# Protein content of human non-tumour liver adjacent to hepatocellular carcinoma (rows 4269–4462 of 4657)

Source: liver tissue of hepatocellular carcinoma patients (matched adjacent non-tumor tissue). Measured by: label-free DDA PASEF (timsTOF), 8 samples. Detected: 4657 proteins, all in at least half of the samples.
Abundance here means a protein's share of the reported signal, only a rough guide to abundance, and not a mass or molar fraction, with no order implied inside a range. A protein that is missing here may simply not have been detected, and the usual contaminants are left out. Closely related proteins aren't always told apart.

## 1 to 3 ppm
  Protein AAR2 homolog (AAR2)
  Phospholipid-transporting ATPase ABCA1 (ABCA1)
  Tartrate-resistant acid phosphatase type 5 (ACP5)
  A-kinase anchor protein 9 (AKAP9)
  Dol-P-Glc:Glc(2)Man(9)GlcNAc(2)-PP-Dol alpha-1,2-glucosyltransferase (ALG10B)
  UDP-N-acetylglucosamine transferase subunit ALG14 (ALG14)
  Alpha-ketoglutarate-dependent dioxygenase alkB homolog 7, mitochondrial (ALKBH7)
  AMP deaminase 3 (AMPD3)
  Ankyrin repeat and MYND domain-containing protein 2 (ANKMY2)
  Ankyrin repeat domain-containing protein 13A (ANKRD13A)
  RNA helicase aquarius (AQR)
  Rho guanine nucleotide exchange factor 40 (ARHGEF40)
  Beta-arrestin-2 (ARRB2)
  Autophagy protein 5 (ATG5)
  Beta-1,3-glucosyltransferase (B3GLCT)
  Beta-1,4-galactosyltransferase 1 (B4GALT1)
  BCAS3 microtubule associated cell migration factor (BCAS3)
  Bcl-2-like protein 1 (BCL2L1)
  Biogenesis of lysosome-related organelles complex 1 subunit 1 (BLOC1S1)
  Biogenesis of lysosome-related organelles complex 1 subunit 2 (BLOC1S2)
  Biogenesis of lysosome-related organelles complex 1 subunit 3 (BLOC1S3)
  Biogenesis of lysosome-related organelles complex 1 subunit 5 (BLOC1S5)
  Bridge-like lipid transfer protein family member 3B (BLTP3B)
  Ribosome biogenesis protein BRX1 homolog (BRIX1)
  Protein BUD31 homolog (BUD31)
  Protein Njmu-R1 (C17orf75)
  UPF0449 protein C19orf25 (C19orf25)
  C2 domain-containing protein 5 (C2CD5)
  Calmodulin-regulated spectrin-associated protein 3 (CAMSAP3)
  F-actin-uncapping protein LRRC16A (CARMIL1)
  Caspase-10 (CASP10)
  Caspase-4 (CASP4)
  Coiled-coil domain-containing protein 134 (CCDC134)
  CD109 antigen (CD109)
  Myeloid cell surface antigen CD33 (CD33)
  Cyclin-dependent kinase 2 (CDK2)
  CUGBP Elav-like family member 2 (CELF2)
  Complement factor D (CFD)
  CLIP-associating protein 2 (CLASP2)
  CCR4-NOT transcription complex subunit 10 (CNOT10)
  Carboxypeptidase M (CPM)
  Death domain-containing protein CRADD (CRADD)
  Carboxy-terminal domain RNA polymerase II polypeptide A small phosphatase 1 (CTDSP1)
  Dynactin subunit 5 (DCTN5)
  dCTP pyrophosphatase 1 (DCTPP1)
  Probable ATP-dependent RNA helicase DDX27 (DDX27)
  Pre-mRNA-splicing factor ATP-dependent RNA helicase DHX16 (DHX16)
  DnaJ homolog subfamily C member 2 (DNAJC2)
  Dedicator of cytokinesis protein 4 (DOCK4)
  Dolichyldiphosphatase 1 (DOLPP1)
  D-aminoacyl-tRNA deacylase 1 (DTD1)
  Eukaryotic translation initiation factor 4 gamma 3 (EIF4G3)
  Transcription and mRNA export factor ENY2 (ENY2)
  Glutamate-rich protein 5 (ERICH5)
  Ethanolamine-phosphate phospho-lyase (ETNPPL)
  Exosome complex component RRP42 (EXOSC7)
  Protein FAM151A (FAM151A)
  Protein FAM210B, mitochondrial (FAM210B)
  F-box only protein 6 (FBXO6)
  Ficolin-2 (FCN2)
  Formin-binding protein 1-like (FNBP1L)
  Fucose-1-phosphate guanylyltransferase (FPGT)
  FERM domain-containing protein 8 (FRMD8)
  pre-rRNA 2'-O-ribose RNA methyltransferase FTSJ3 (FTSJ3)
  Ribosome-releasing factor 2, mitochondrial (GFM2)
  GTPase IMAP family member 7 (GIMAP7)
  Glyoxalase domain-containing protein 5 (GLOD5)
  GPI-anchor transamidase component GPAA1 (GPAA1)
  Transcription initiation factor IIB (GTF2B)
  General transcription factor IIF subunit 2 (GTF2F2)
  Guanylate cyclase soluble subunit alpha-1 (GUCY1A1)
  Glycophorin-C (GYPC)
  HCLS1-associated protein X-1 (HAX1)
  Tyrosine-protein kinase HCK (HCK)
  5'-deoxynucleotidase HDDC2 (HDDC2)
  Voltage-gated hydrogen channel 1 (HVCN1)
  Interferon-induced helicase C domain-containing protein 1 (IFIH1)
  Inositol polyphosphate-5-phosphatase A (INPP5A)
  Integrator complex subunit 13 (INTS13)
  Iron-sulfur cluster assembly 1 homolog, mitochondrial (ISCA1)
  Iron-sulfur cluster assembly 2 homolog, mitochondrial (ISCA2)
  Interferon-stimulated gene 20 kDa protein (ISG20)
  Macoilin (MACO1)
  Endoplasmic reticulum mannosyl-oligosaccharide 1,2-alpha-mannosidase (MAN1B1)
  Serine/threonine-protein kinase MARK2 (MARK2)
  Hepatocyte growth factor receptor (MET)
  Lysosomal dipeptide transporter MFSD1 (MFSD1)
  Alpha-1,6-mannosyl-glycoprotein 2-beta-N-acetylglucosaminyltransferase (MGAT2)
  [F-actin]-monooxygenase MICAL1 (MICAL1)
  Ubiquitin carboxyl-terminal hydrolase MINDY-3 (MINDY3)
  Multimerin-2 (MMRN2)
  Motile sperm domain-containing protein 2 (MOSPD2)
  rRNA methyltransferase 3, mitochondrial (MRM3)
  Large ribosomal subunit protein uL1m (MRPL1)
  Large ribosomal subunit protein mL42 (MRPL42)
  Large ribosomal subunit protein bL9m (MRPL9)
  Small ribosomal subunit protein uS10m (MRPS10)
  Small ribosomal subunit protein bS21m (MRPS21)
  Small ribosomal subunit protein mS26 (MRPS26)
  Small ribosomal subunit protein bS6m (MRPS6)
  Mitochondrial fission regulator 1-like (MTFR1L)
  Methylenetetrahydrofolate reductase (NADPH) (MTHFR)
  Neutrophil cytosol factor 2 (NCF2)
  NADH dehydrogenase (ubiquinone) complex I, assembly factor 6 (NDUFAF6)
  Negative elongation factor B (NELFB)
  Negative elongation factor C/D (NELFCD)
  Nucleolar protein 6 (NOL6)
  Nitric oxide synthase 3 (NOS3)
  Nitric oxide synthase-interacting protein (NOSIP)
  Nuclear receptor-binding protein 2 (NRBP2)
  Uridine diphosphate glucose pyrophosphatase NUDT14 (NUDT14)
  Peroxisomal coenzyme A diphosphatase NUDT7 (NUDT7)
  ADP-ribose glycohydrolase OARD1 (OARD1)
  2-oxoglutarate and iron-dependent oxygenase domain-containing protein 3 (OGFOD3)
  Oxysterol-binding protein-related protein 2 (OSBPL2)
  Phosphoprotein associated with glycosphingolipid-enriched microdomains 1 (PAG1)
  Poly(A)-specific ribonuclease PARN (PARN)
  Proprotein convertase subtilisin/kexin type 6 (PCSK6)
  [Pyruvate dehydrogenase (acetyl-transferring)] kinase isozyme 3, mitochondrial (PDK3)
  All trans-polyprenyl-diphosphate synthase PDSS2 (PDSS2)
  GPI-anchor transamidase (PIGK)
  GPI-anchor transamidase component PIGU (PIGU)
  Phosphatidylinositol 5-phosphate 4-kinase type-2 beta (PIP4K2B)
  Phospholipid scramblase 3 (PLSCR3)
  Protein O-glucosyltransferase 1 (POGLUT1)
  Pogo transposable element with ZNF domain (POGZ)
  DNA-directed RNA polymerase II subunit RPB9 (POLR2I)
  Peptidyl-prolyl cis-trans isomerase C (PPIC)
  Peptidyl-prolyl cis-trans isomerase E (PPIE)
  Peptidyl-prolyl cis-trans isomerase-like 4 (PPIL4)
  Phostensin (PPP1R18)
  Serine/threonine-protein phosphatase 4 regulatory subunit 1 (PPP4R1)
  Protein kinase C delta type (PRKCD)
  Pre-mRNA-splicing factor 38A (PRPF38A)
  Receptor-type tyrosine-protein phosphatase kappa (PTPRK)
  6-pyruvoyl tetrahydrobiopterin synthase (PTS)
  Transcriptional regulator QRICH1 (QRICH1)
  Ras-specific guanine nucleotide-releasing factor RalGPS2 (RALGPS2)
  Ran-binding protein 6 (RANBP6)
  Retinoid-binding protein 7 (RBP7)
  RNA-binding protein with multiple splicing (RBPMS)
  Reversion-inducing cysteine-rich protein with Kazal motifs (RECK)
  RalBP1-associated Eps domain-containing protein 1 (REPS1)
  RalBP1-associated Eps domain-containing protein 2 (REPS2)
  Man(5)GlcNAc(2)-PP-dolichol translocation protein RFT1 (RFT1)
  RING finger protein 214 (RNF214)
  U3 small nucleolar RNA-interacting protein 2 (RRP9)
  Remodeling and spacing factor 1 (RSF1)
  Myotubularin-related protein 5 (SBF1)
  Protein SCAF11 (SCAF11)
  Src kinase-associated phosphoprotein 2 (SKAP2)
  Neutral amino acid transporter A (SLC1A4)
  Solute carrier family 25 member 44 (SLC25A44)
  GDP-fucose transporter 1 (SLC35C1)
  Sodium/hydrogen exchanger 9B2 (SLC9B2)
  SWI/SNF-related matrix-associated actin-dependent regulator of chromatin subfamily A member 1 (SMARCA1)
  Double-stranded RNA-binding protein Staufen homolog 2 (STAU2)
  Striatin-4 (STRN4)
  Syntaxin-6 (STX6)
  SUN domain-containing protein 1 (SUN1)
  TGF-beta-activated kinase 1 and MAP3K7-binding protein 1 (TAB1)
  Transforming acidic coiled-coil-containing protein 1 (TACC1)
  TBC1 domain family member 2A (TBC1D2)
  TRPM8 channel-associated factor 1 (TCAF1)
  Alpha-globin transcription factor CP2 (TFCP2)
  Transforming growth factor beta-1 proprotein (TGFB1)
  Threonine synthase-like 2 (THNSL2)
  THO complex subunit 3 (THOC3)
  Mitochondrial import inner membrane translocase subunit Tim17-B (TIMM17B)
  Mitochondrial import inner membrane translocase subunit Tim21 (TIMM21)
  Mitochondrial import inner membrane translocase subunit Tim29 (TIMM29)
  Endosomal/lysosomal proton channel TMEM175 (TMEM175)
  Mitochondrial import receptor subunit TOM34 (TOMM34)
  Mitochondrial import receptor subunit TOM40B (TOMM40L)
  TRAF-type zinc finger domain-containing protein 1 (TRAFD1)
  E3 ubiquitin-protein ligase TRIM33 (TRIM33)
  E3 ubiquitin-protein ligase TRIM56 (TRIM56)
  tRNA (guanine(10)-N(2))-methyltransferase TRMT11 (TRMT11)
  Tetratricopeptide repeat protein 7B (TTC7B)
  Gamma-tubulin complex component 2 (TUBGCP2)
  Ubiquitin conjugation factor E4 B (UBE4B)
  E3 ubiquitin-protein ligase UBR1 (UBR1)
  UDP-glucuronosyltransferase 3A1 (UGT3A1)
  Protein unc-119 homolog B (UNC119B)
  Spermatogenesis-defective protein 39 homolog (VIPAS39)
  Vacuolar ATPase assembly integral membrane protein VMA21 (VMA21)
  Vam6/Vps39-like protein (VPS39)
  von Willebrand factor A domain-containing protein 1 (VWA1)
  Actin nucleation-promoting factor WASL (WASL)
  GATOR2 complex protein WDR59 (WDR59)
  5'-3' exoribonuclease 1 (XRN1)
  Protein YIPF3 (YIPF3)
  Zinc finger CCCH domain-containing protein 14 (ZC3H14)
  Zinc finger C3HC-type protein 1 (ZC3HC1)